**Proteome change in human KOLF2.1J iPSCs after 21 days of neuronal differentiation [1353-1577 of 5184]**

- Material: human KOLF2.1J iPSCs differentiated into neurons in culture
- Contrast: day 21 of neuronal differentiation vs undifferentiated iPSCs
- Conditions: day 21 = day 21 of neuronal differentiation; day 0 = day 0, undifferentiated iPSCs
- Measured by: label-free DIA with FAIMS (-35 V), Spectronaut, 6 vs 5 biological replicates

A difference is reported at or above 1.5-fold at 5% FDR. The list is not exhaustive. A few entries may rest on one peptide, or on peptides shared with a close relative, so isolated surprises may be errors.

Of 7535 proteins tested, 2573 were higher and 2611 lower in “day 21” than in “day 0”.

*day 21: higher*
- TRAPPC14 Trafficking protein particle complex subunit 14 [Q8WVR3]; 7.9-fold, 6/6 agree
- SEPTIN4 Septin-4 [O43236]; 7.9-fold, 6/6 agree
- SV2A Synaptic vesicle glycoprotein 2A [Q7L0J3]; 7.8-fold, 6/6 agree
- CDK5 Cyclin-dependent kinase 5 [Q00535]; 7.8-fold, 6/6 agree
- NSF Vesicle-fusing ATPase [P46459]; 7.8-fold, 6/6 agree
- EPHA4 Ephrin type-A receptor 4 [P54764]; 7.8-fold, 6/6 agree
- PTPRS Receptor-type tyrosine-protein phosphatase S [Q13332]; 7.8-fold, 6/6 agree
- ARHGEF12 Rho guanine nucleotide exchange factor 12 [Q9NZN5]; 7.8-fold, 6/6 agree
- BACH2 Transcription regulator protein BACH2 [Q9BYV9]; 7.7-fold, 6/6 agree
- NLGN2 Neuroligin-2 [Q8NFZ4]; 7.7-fold, 6/6 agree
- LYSMD1 LysM and putative peptidoglycan-binding domain-containing protein 1 [Q96S90]; 7.7-fold, 6/6 agree
- SCCPDH Saccharopine dehydrogenase-like oxidoreductase [Q8NBX0]; 7.7-fold, 6/6 agree
- FAM171A1 Protein FAM171A1 [Q5VUB5]; 7.6-fold, 6/6 agree
- MSANTD4 Myb/SANT-like DNA-binding domain-containing protein 4 [Q8NCY6]; 7.6-fold, 4/4 agree
- KIF18B Kinesin-like protein KIF18B [Q86Y91]; 7.6-fold, 6/6 agree
- DGKE Diacylglycerol kinase epsilon [P52429]; 7.6-fold, 6/6 agree
- DPYSL2 Dihydropyrimidinase-related protein 2 [A0A1C7CYX9]; 7.6-fold, 6/6 agree
- GSTM2 Glutathione S-transferase Mu 2 [P28161]; 7.6-fold, 6/6 agree
- FRMD4A FERM domain-containing protein 4A [Q9P2Q2]; 7.6-fold, 6/6 agree
- RANBP6 Ran-binding protein 6 [O60518]; 7.6-fold, 6/6 agree
- PSD3 PH and SEC7 domain-containing protein 3 [Q9NYI0]; 7.6-fold, 6/6 agree
- INTS10 Integrator complex subunit 10 [Q9NVR2]; 7.5-fold, 6/6 agree
- MAPK8IP3 C-Jun-amino-terminal kinase-interacting protein 3 [Q9UPT6]; 7.5-fold, 6/6 agree
- KIRREL2 Kin of IRRE-like protein 2 [Q6UWL6]; 7.5-fold, 6/6 agree
- ATP9A Probable phospholipid-transporting ATPase IIA [O75110]; 7.5-fold, 6/6 agree
- PIK3CA Phosphatidylinositol 4,5-bisphosphate 3-kinase catalytic subunit alpha isoform [P42336]; 7.4-fold, 6/6 agree
- RAP2A Ras-related protein Rap-2a [P10114]; 7.4-fold, 6/6 agree
- CORO1C Coronin-1C [Q9ULV4]; 7.4-fold, 6/6 agree
- CPT1C Palmitoyl thioesterase CPT1C [Q8TCG5]; 7.4-fold, 6/6 agree
- CADM4 Cell adhesion molecule 4 [Q8NFZ8]; 7.4-fold, 6/6 agree
- PCDHB16 Protocadherin beta-16 [Q9NRJ7]; 7.4-fold, 6/6 agree
- GATB Glutamyl-tRNA(Gln) amidotransferase subunit B, mitochondrial [O75879]; 7.4-fold, 6/6 agree
- CYLD Ubiquitin carboxyl-terminal hydrolase CYLD [Q9NQC7]; 7.3-fold, 6/6 agree
- OSBPL6 Oxysterol-binding protein-related protein 6 [Q9BZF3]; 7.3-fold, 6/6 agree
- ATP5PF ATP synthase peripheral stalk subunit F6, mitochondrial [P18859]; 7.3-fold, 6/6 agree
- SLC25A14 Brain mitochondrial carrier protein 1 [O95258]; 7.3-fold, 6/6 agree
- RNF150 RING finger protein 150 [Q9ULK6]; 7.3-fold, 6/6 agree
- RGS12 Regulator of G-protein signaling 12 [O14924]; 7.2-fold, 6/6 agree
- SBF1 Myotubularin-related protein 5 [O95248]; 7.2-fold, 6/6 agree
- NTM Neurotrimin [Q9P121]; 7.2-fold, 6/6 agree
- ADCY6 Adenylate cyclase type 6 [O43306]; 7.2-fold, 6/6 agree
- NRP1 Neuropilin-1 [O14786]; 7.2-fold, 6/6 agree
- KIDINS220 Kinase D-interacting substrate of 220 kDa [Q9ULH0]; 7.2-fold, 6/6 agree
- PDXP Chronophin [Q96GD0]; 7.2-fold, 6/6 agree
- SERAC1 Protein SERAC1 [Q96JX3]; 7.2-fold, 6/6 agree
- DAAM1 Disheveled-associated activator of morphogenesis 1 [Q9Y4D1]; 7.2-fold, 6/6 agree
- CLSTN1 Calsyntenin-1 [O94985]; 7.2-fold, 6/6 agree
- DPYSL3 Dihydropyrimidinase-related protein 3 [Q14195]; 7.2-fold, 6/6 agree
- PCDHB2 Protocadherin beta-2 [Q9Y5E7]; 7.2-fold, 6/6 agree
- IMPACT Protein IMPACT [Q9P2X3]; 7.2-fold, 6/6 agree
- DUSP3 Dual specificity protein phosphatase 3 [P51452]; 7.2-fold, 6/6 agree
- GNAQ Guanine nucleotide-binding protein G(q) subunit alpha [P50148]; 7.2-fold, 6/6 agree
- TSPAN13 Tetraspanin-13 [O95857]; 7.1-fold, 6/6 agree
- C1orf226 Uncharacterized protein C1orf226 [A1L170]; 7.1-fold, 6/6 agree
- GNAI1 Guanine nucleotide-binding protein G(i) subunit alpha-1 [P63096]; 7.1-fold, 6/6 agree
- GPR50 Melatonin-related receptor [Q13585]; 7.1-fold, 6/6 agree
- EHD2 EH domain-containing protein 2 [Q9NZN4]; 7.1-fold, 6/6 agree
- FAM161A Protein FAM161A [Q3B820]; 7.1-fold, 3/3 agree
- ANKRD13A Ankyrin repeat domain-containing protein 13A [Q8IZ07]; 7.1-fold, 6/6 agree
- CBX8 Chromobox protein homolog 8 [Q9HC52]; 7.1-fold, 6/6 agree
- USP35 Ubiquitin carboxyl-terminal hydrolase 35 [Q9P2H5]; 7.1-fold, 6/6 agree
- C6orf89 Bombesin receptor-activated protein C6orf89 [Q6UWU4]; 7.1-fold, 6/6 agree
- GUK1 Guanylate kinase [Q16774]; 7.1-fold, 6/6 agree
- ST8SIA3 Alpha-N-acetylneuraminate alpha-2,8-sialyltransferase ST8SIA3 [O43173]; 7-fold, 6/6 agree
- PRR3 Proline-rich protein 3 [P79522]; 6.9-fold, 6/6 agree
- INPP5F Phosphatidylinositide phosphatase SAC2 [Q9Y2H2]; 6.9-fold, 6/6 agree
- PCDHB9 Protocadherin beta-9 [Q9Y5E1]; 6.9-fold, 4/4 agree
- CFL2 Cofilin-2 [Q9Y281]; 6.9-fold, 6/6 agree
- ADAM22 Disintegrin and metalloproteinase domain-containing protein 22 [Q9P0K1]; 6.9-fold, 6/6 agree
- PCYOX1L Prenylcysteine oxidase 1-like [Q8NBM8]; 6.9-fold, 6/6 agree
- ARL6IP5 PRA1 family protein 3 [O75915]; 6.9-fold, 6/6 agree
- HINT1 Adenosine 5'-monophosphoramidase HINT1 [P49773]; 6.8-fold, 6/6 agree
- ARHGAP21 Rho GTPase-activating protein 21 [Q5T5U3]; 6.8-fold, 6/6 agree
- TUBB3 Tubulin beta-3 chain [Q13509]; 6.8-fold, 6/6 agree
- PACS1 Phosphofurin acidic cluster sorting protein 1 [Q6VY07]; 6.8-fold, 6/6 agree
- EML1 Echinoderm microtubule-associated protein-like 1 [O00423]; 6.8-fold, 6/6 agree
- MPZL1 Myelin protein zero-like protein 1 [O95297]; 6.8-fold, 6/6 agree
- EFNB3 Ephrin-B3 [Q15768]; 6.8-fold, 6/6 agree
- ACSL1 Long-chain-fatty-acid--CoA ligase 1 [P33121]; 6.8-fold, 6/6 agree
- CRELD1 Protein disulfide isomerase CRELD1 [Q96HD1]; 6.7-fold, 6/6 agree
- AKT1 RAC-alpha serine/threonine-protein kinase [P31749]; 6.7-fold, 6/6 agree
- RGS10 Regulator of G-protein signaling 10 [O43665]; 6.7-fold, 6/6 agree
- MTMR7 Phosphatidylinositol-3-phosphate phosphatase MTMR7 [Q9Y216]; 6.7-fold, 6/6 agree
- DNM3 Dynamin-3 [Q9UQ16]; 6.7-fold, 6/6 agree
- SCG2 Secretogranin-2 [P13521]; 6.7-fold, 6/6 agree
- SYVN1 E3 ubiquitin-protein ligase synoviolin [Q86TM6]; 6.7-fold, 6/6 agree
- TUB Tubby protein homolog [P50607]; 6.6-fold, 6/6 agree
- HDGFL3 Hepatoma-derived growth factor-related protein 3 [Q9Y3E1]; 6.6-fold, 6/6 agree
- PHF2 Lysine-specific demethylase PHF2 [O75151]; 6.6-fold, 6/6 agree
- MCF2L Guanine nucleotide exchange factor DBS [O15068]; 6.6-fold, 6/6 agree
- ATP5F1B ATP synthase F(1) complex subunit beta, mitochondrial [P06576]; 6.6-fold, 6/6 agree
- CYTH1 Cytohesin-1 [Q15438]; 6.6-fold, 6/6 agree
- SPRY2 Protein sprouty homolog 2 [O43597]; 6.6-fold, 6/6 agree
- TMEM9B Transmembrane protein 9B [Q9NQ34]; 6.6-fold, 5/5 agree
- DCHS1 Protocadherin-16 [Q96JQ0]; 6.6-fold, 6/6 agree
- AGPAT4 1-acyl-sn-glycerol-3-phosphate acyltransferase delta [Q9NRZ5]; 6.6-fold, 6/6 agree
- LINGO1 Leucine-rich repeat and immunoglobulin-like domain-containing nogo receptor-interacting protein 1 [Q96FE5]; 6.6-fold, 6/6 agree
- CHCHD6 MICOS complex subunit MIC25 [Q9BRQ6]; 6.5-fold, 6/6 agree
- PPIP5K1 Inositol hexakisphosphate and diphosphoinositol-pentakisphosphate kinase 1 [Q6PFW1]; 6.5-fold, 6/6 agree
- GPRIN2 G protein-regulated inducer of neurite outgrowth 2 [O60269]; 6.5-fold, 6/6 agree
- RABEP1 Rab GTPase-binding effector protein 1 [Q15276]; 6.5-fold, 6/6 agree
- CASK Peripheral plasma membrane protein CASK [A0A2U3TZM4]; 6.5-fold, 6/6 agree
- SRR Serine racemase [Q9GZT4]; 6.5-fold, 6/6 agree
- GPSM1 G-protein-signaling modulator 1 [A0A0A0MSK4]; 6.5-fold, 6/6 agree
- CAMK2G Calcium/calmodulin-dependent protein kinase type II subunit gamma [Q13555]; 6.5-fold, 6/6 agree
- PRKACB cAMP-dependent protein kinase catalytic subunit beta [P22694]; 6.5-fold, 6/6 agree
- ZEB2 Zinc finger E-box-binding homeobox 2 [O60315]; 6.5-fold, 6/6 agree
- TOMM40L Mitochondrial import receptor subunit TOM40B [Q969M1]; 6.5-fold, 6/6 agree
- RTN4 Reticulon-4 [Q9NQC3]; 6.5-fold, 6/6 agree
- SIAE Sialate O-acetylesterase [Q9HAT2]; 6.5-fold, 6/6 agree
- SESTD1 SEC14 domain and spectrin repeat-containing protein 1 [Q86VW0]; 6.4-fold, 6/6 agree
- ARRB1 Beta-arrestin-1 [P49407]; 6.3-fold, 6/6 agree
- KLC1 Kinesin light chain [F8W6L3]; 6.3-fold, 6/6 agree

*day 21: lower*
- SMARCC1 SWI/SNF complex subunit SMARCC1 [Q92922]; 4.9-fold, 6/6 agree
- CDH3 Cadherin-3 [P22223]; 4.8-fold, 2/2 agree
- PIR Pirin [O00625]; 4.8-fold, 3/3 agree
- IQGAP3 Ras GTPase-activating-like protein IQGAP3 [Q86VI3]; 4.8-fold, 5/5 agree
- NOC4L Nucleolar complex protein 4 homolog [Q9BVI4]; 4.8-fold, 6/6 agree
- ROR1 Inactive tyrosine-protein kinase transmembrane receptor ROR1 [Q01973]; 4.8-fold, 6/6 agree
- SIRT6 NAD-dependent protein deacylase sirtuin-6 [Q8N6T7]; 4.8-fold, 2/2 agree
- RPLP0 Large ribosomal subunit protein uL10 [P05388]; 4.8-fold, 6/6 agree
- HLA-A HLA class I histocompatibility antigen, A alpha chain [P04439]; 4.8-fold, 6/6 agree
- MGA MAX gene-associated protein [Q8IWI9]; 4.8-fold, 6/6 agree
- PNP Purine nucleoside phosphorylase [P00491]; 4.8-fold, 6/6 agree
- LMO4 LIM domain transcription factor LMO4 [P61968]; 4.8-fold, 6/6 agree
- LRIG1 Leucine-rich repeats and immunoglobulin-like domains protein 1 [Q96JA1]; 4.8-fold, 6/6 agree
- TTC38 Tetratricopeptide repeat protein 38 [Q5R3I4]; 4.7-fold, 3/3 agree
- GULP1 PTB domain-containing engulfment adapter protein 1 [Q9UBP9]; 4.7-fold, 4/4 agree
- BPTF Bromodomain PHD finger transcription factor [A0A2R8Y7Q1]; 4.7-fold, 6/6 agree
- MYCBP c-Myc-binding protein [Q99417]; 4.7-fold, 6/6 agree
- GALM Galactose mutarotase [Q96C23]; 4.7-fold, 5/5 agree
- GGCX Vitamin K-dependent gamma-carboxylase [P38435]; 4.7-fold, 6/6 agree
- PCNA Proliferating cell nuclear antigen [P12004]; 4.7-fold, 6/6 agree
- TCF7L1 Transcription factor 7-like 1 [Q9HCS4]; 4.7-fold, 2/2 agree
- EIF1 Eukaryotic translation initiation factor 1 [P41567]; 4.7-fold, 3/3 agree
- CDK5RAP1 Mitochondrial tRNA methylthiotransferase CDK5RAP1 [Q96SZ6]; 4.7-fold, 6/6 agree
- CAST Calpastatin [P20810]; 4.7-fold, 6/6 agree
- RRM1 Ribonucleoside-diphosphate reductase large subunit [P23921]; 4.7-fold, 6/6 agree
- YJU2 Splicing factor YJU2 [Q9BW85]; 4.7-fold, 6/6 agree
- ACO1 Cytoplasmic aconitate hydratase [P21399]; 4.7-fold, 6/6 agree
- RPS18 Small ribosomal subunit protein uS13 [P62269]; 4.7-fold, 6/6 agree
- RPS12 Small ribosomal subunit protein eS12 [P25398]; 4.6-fold, 6/6 agree
- DDX54 ATP-dependent RNA helicase DDX54 [Q8TDD1]; 4.6-fold, 6/6 agree
- RTKN Rhotekin [Q9BST9]; 4.6-fold, 6/6 agree
- MKLN1 Muskelin [Q9UL63]; 4.6-fold, 6/6 agree
- LRBA Lipopolysaccharide-responsive and beige-like anchor protein [P50851]; 4.6-fold, 6/6 agree
- SALL1 Sal-like protein 1 [Q9NSC2]; 4.6-fold, 5/5 agree
- PKD2 Polycystin-2 [Q13563]; 4.6-fold, 2/2 agree
- LPIN2 Phosphatidate phosphatase LPIN2 [Q92539]; 4.6-fold, 4/4 agree
- GATAD2A Transcriptional repressor p66-alpha [Q86YP4]; 4.6-fold, 6/6 agree
- ELP3 Elongator complex protein 3 [Q9H9T3]; 4.6-fold, 6/6 agree
- RPA1 Replication protein A 70 kDa DNA-binding subunit [P27694]; 4.6-fold, 6/6 agree
- TOP3A DNA topoisomerase 3-alpha [Q13472]; 4.6-fold, 5/5 agree
- CHMP2A Charged multivesicular body protein 2a [O43633]; 4.6-fold, 6/6 agree
- NOTCH1 Neurogenic locus notch homolog protein 1 [P46531]; 4.6-fold, 4/4 agree
- HAUS5 HAUS augmin-like complex subunit 5 [O94927]; 4.6-fold, 6/6 agree
- TASOR Protein TASOR [Q9UK61]; 4.6-fold, 5/5 agree
- RAB11FIP1 Rab11 family-interacting protein 1 [Q6WKZ4]; 4.6-fold, 2/2 agree
- CNOT11 CCR4-NOT transcription complex subunit 11 [Q9UKZ1]; 4.6-fold, 4/4 agree
- CLNS1A Methylosome subunit pICln [P54105]; 4.6-fold, 6/6 agree
- SNRPB2 U2 small nuclear ribonucleoprotein B'' [P08579]; 4.6-fold, 6/6 agree
- TRMT1 tRNA (guanine(26)-N(2))-dimethyltransferase [Q9NXH9]; 4.6-fold, 6/6 agree
- SAP30 Histone deacetylase complex subunit SAP30 [O75446]; 4.6-fold, 6/6 agree
- SMN1 Survival motor neuron protein [Q16637]; 4.6-fold, 6/6 agree
- ARFIP1 Arfaptin-1 [P53367]; 4.6-fold, 6/6 agree
- PDP2 [Pyruvate dehydrogenase [acetyl-transferring]]-phosphatase 2, mitochondrial [Q9P2J9]; 4.6-fold, 6/6 agree
- CIT Citron Rho-interacting kinase [O14578]; 4.5-fold, 6/6 agree
- WDR12 Ribosome biogenesis protein WDR12 [Q9GZL7]; 4.5-fold, 6/6 agree
- KDM2A Lysine-specific demethylase 2A [Q9Y2K7]; 4.5-fold, 5/5 agree
- QSER1 Glutamine and serine rich 1 [A0A3B3IRW6]; 4.5-fold, 5/6 agree
- ZBTB3 Zinc finger and BTB domain-containing protein 3 [Q9H5J0]; 4.5-fold, 3/3 agree
- SEC24D Protein transport protein Sec24D [O94855]; 4.5-fold, 6/6 agree
- RRM2 Ribonucleoside-diphosphate reductase subunit M2 [P31350]; 4.5-fold, 6/6 agree
- TIMP3 Metalloproteinase inhibitor 3 [P35625]; 4.5-fold, 2/2 agree
- CLUH Clustered mitochondria protein homolog [A0A494C0R8]; 4.5-fold, 6/6 agree
- UCK2 Uridine-cytidine kinase 2 [Q9BZX2]; 4.5-fold, 2/2 agree
- C1orf122 Uncharacterized protein C1orf122 [Q6ZSJ8]; 4.5-fold, 6/6 agree
- SLFN13 Schlafen family member 13 [Q68D06]; 4.5-fold, 3/3 agree
- ASB3 Ankyrin repeat and SOCS box protein 3 [Q9Y575]; 4.5-fold, 2/2 agree
- EP300 Histone acetyltransferase p300 [Q09472]; 4.5-fold, 5/5 agree
- UTP6 U3 small nucleolar RNA-associated protein 6 homolog [Q9NYH9]; 4.5-fold, 6/6 agree
- MAT1A S-adenosylmethionine synthase isoform type-1 [Q00266]; 4.4-fold, 6/6 agree
- RSAD1 Radical S-adenosyl methionine domain-containing protein 1, mitochondrial [Q9HA92]; 4.4-fold, 5/5 agree
- MPHOSPH6 M-phase phosphoprotein 6 [Q99547]; 4.4-fold, 3/3 agree
- GNL3 Guanine nucleotide-binding protein-like 3 [Q9BVP2]; 4.4-fold, 6/6 agree
- FTH1 Ferritin heavy chain [P02794]; 4.4-fold, 6/6 agree
- GCLM Glutamate--cysteine ligase regulatory subunit [P48507]; 4.4-fold, 6/6 agree
- RFC2 Replication factor C subunit 2 [P35250]; 4.4-fold, 6/6 agree
- R3HDM4 R3H domain-containing protein 4 [Q96D70]; 4.4-fold, 4/4 agree
- CLINT1 Clathrin interactor 1 [Q14677]; 4.4-fold, 6/6 agree
- KCTD1 BTB/POZ domain-containing protein KCTD1 [Q719H9]; 4.4-fold, 5/5 agree
- CFAP298 Cilia- and flagella-associated protein 298 [P57076]; 4.4-fold, 6/6 agree
- NUDT1 Oxidized purine nucleoside triphosphate hydrolase [P36639]; 4.4-fold, 6/6 agree
- NARF Nuclear prelamin A recognition factor [Q9UHQ1]; 4.4-fold, 2/2 agree
- FADS1 Acyl-CoA (8-3)-desaturase [O60427]; 4.4-fold, 6/6 agree
- TOMM34 Mitochondrial import receptor subunit TOM34 [Q15785]; 4.4-fold, 6/6 agree
- GRPEL2 GrpE protein homolog 2, mitochondrial [Q8TAA5]; 4.4-fold, 2/2 agree
- SMC2 Structural maintenance of chromosomes protein 2 [O95347]; 4.4-fold, 6/6 agree
- DDX20 Probable ATP-dependent RNA helicase DDX20 [Q9UHI6]; 4.4-fold, 6/6 agree
- GGA2 ADP-ribosylation factor-binding protein GGA2 [Q9UJY4]; 4.4-fold, 6/6 agree
- HEATR1 HEAT repeat-containing protein 1 [Q9H583]; 4.4-fold, 6/6 agree
- RRP12 RRP12-like protein [Q5JTH9]; 4.4-fold, 6/6 agree
- NSD1 Histone-lysine N-methyltransferase, H3 lysine-36 specific [Q96L73]; 4.3-fold, 6/6 agree
- MAPK14 Mitogen-activated protein kinase 14 [Q16539]; 4.3-fold, 6/6 agree
- DUT Deoxyuridine 5'-triphosphate nucleotidohydrolase, mitochondrial [P33316]; 4.3-fold, 6/6 agree
- CEBPZ CCAAT/enhancer-binding protein zeta [Q03701]; 4.3-fold, 6/6 agree
- RAD21 Double-strand-break repair protein rad21 homolog [O60216]; 4.3-fold, 6/6 agree
- TMEM237 Transmembrane protein 237 [Q96Q45]; 4.3-fold, 2/2 agree
- HSPA14 Heat shock 70 kDa protein 14 [Q0VDF9]; 4.3-fold, 6/6 agree
- NELFE Negative elongation factor E [P18615]; 4.3-fold, 6/6 agree
- EIF4G1 Eukaryotic translation initiation factor 4 gamma 1 [Q04637]; 4.3-fold, 6/6 agree
- NIP7 60S ribosome subunit biogenesis protein NIP7 homolog [Q9Y221]; 4.3-fold, 6/6 agree
- NUP50 Nuclear pore complex protein Nup50 [Q9UKX7]; 4.3-fold, 6/6 agree
- ANP32E Acidic leucine-rich nuclear phosphoprotein 32 family member E [Q9BTT0]; 4.3-fold, 6/6 agree
- RRS1 Ribosome biogenesis regulatory protein homolog [Q15050]; 4.3-fold, 6/6 agree
- KLHDC4 Kelch domain-containing protein 4 [Q8TBB5]; 4.3-fold, 6/6 agree
- AK4 Adenylate kinase 4, mitochondrial [P27144]; 4.3-fold, 6/6 agree
- ELP2 Elongator complex protein 2 [Q6IA86]; 4.3-fold, 6/6 agree
- METAP2 Methionine aminopeptidase 2 [P50579]; 4.3-fold, 6/6 agree
- PUS1 Pseudouridylate synthase 1 homolog [G8JLB3]; 4.2-fold, 6/6 agree
- PPFIBP1 Liprin-beta-1 [Q86W92]; 4.2-fold, 6/6 agree
- PALD1 Paladin [Q9ULE6]; 4.2-fold, 6/6 agree
- TAGLN Transgelin [Q01995]; 4.2-fold, 2/2 agree
- NUCKS1 Nuclear ubiquitous casein and cyclin-dependent kinase substrate 1 [Q9H1E3]; 4.2-fold, 2/2 agree
- TTI1 TELO2-interacting protein 1 homolog [O43156]; 4.2-fold, 6/6 agree